Title: Bacteroides thetaiotaomicron BT_3325 Outer membrane protein

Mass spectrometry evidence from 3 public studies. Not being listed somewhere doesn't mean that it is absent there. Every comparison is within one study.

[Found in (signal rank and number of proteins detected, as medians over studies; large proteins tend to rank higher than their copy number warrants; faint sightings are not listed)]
cultured cells — #1100 of 2200 (1 study)

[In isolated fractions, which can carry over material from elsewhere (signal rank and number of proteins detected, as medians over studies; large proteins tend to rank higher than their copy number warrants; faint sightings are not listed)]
cultured cells, membranes — #260 of 3200 (1 study)
cultured cells, outer membrane vesicles — #220 of 760 (1 study)

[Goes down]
BT1221 (G6PDH) deletion vs wild type, in whole cells of Bacteroides thetaiotaomicron VPI-5482: 2.6× (n=6)
rokA (glucokinase) deletion vs wild type, in whole cells of Bacteroides thetaiotaomicron VPI-5482: 2.3× (n=5)
rokA deletion in ppGpp0 background vs ppGpp0 alone, in whole cells of Bacteroides thetaiotaomicron VPI-5482: 2.2× (n=6)